## XP_003354522.1, procollagen C-endopeptidase enhancer 1 in Sus scrofa

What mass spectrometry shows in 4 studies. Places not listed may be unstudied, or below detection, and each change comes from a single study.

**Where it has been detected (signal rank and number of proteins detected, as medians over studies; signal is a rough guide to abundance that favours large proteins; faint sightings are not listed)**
maxillary alveolar bone: #62 of 430 (1 study)
mandibular alveolar bone: #78 of 400 (1 study)
skeletal muscle: #830 of 1800 (2 studies, 730 to 930)
skeletal muscle (upper arm): #900 of 1600 (1 study)
skeletal muscle (thigh): #940 of 1700 (1 study)

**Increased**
differentiated vs proliferating, DMD — satellite cells isolated from skeletal muscle of 3-day-old pigs and expanded in culture — 1.7-fold (n=4)
DMD exon 52 deletion vs wild type, younger than 1 week — skeletal muscle of domestic pigs — 2.6-fold (n=4)